# PA1159 (Probable cold-shock protein) in Pseudomonas aeruginosa

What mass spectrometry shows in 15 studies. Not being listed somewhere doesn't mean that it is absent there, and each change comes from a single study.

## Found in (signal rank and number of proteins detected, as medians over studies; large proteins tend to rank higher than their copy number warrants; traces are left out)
- cultured cells; rank 100 of 2800 (10 studies, middle half 62 to 130)
- intracellular in epithelial cells (Pseudomonas aeruginosa with Homo sapiens); rank 150 of 4200 (1 study)
- cultured cells (Pseudomonas aeruginosa with Pseudomonas phage phiKZ); rank 410 of 3000 (2 studies, 350 to 470)
- cultured cells (Pseudomonas aeruginosa with Pseudomonas phage WCHPA-P1); rank 560 of 3400 (1 study)

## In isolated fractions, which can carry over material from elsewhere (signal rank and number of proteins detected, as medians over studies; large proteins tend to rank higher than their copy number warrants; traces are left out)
- cultured cells, extracellular vesicles; rank 43 of 1800 (1 study)
- cultured cells, soluble fraction; rank 140 of 2200 (1 study)
- cultured cells, culture medium; rank 150 of 590 (1 study)

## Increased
- 10 µM D3 vs DMSO, in Pseudomonas aeruginosa PAO1 cells: 3.6x (n=4)

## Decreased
- carbenicillin (4 h) vs untreated 4 h control, in Pseudomonas aeruginosa clinical isolate LESB58 grown in cation-adjusted Mueller-Hinton broth: 1.6x (n=4)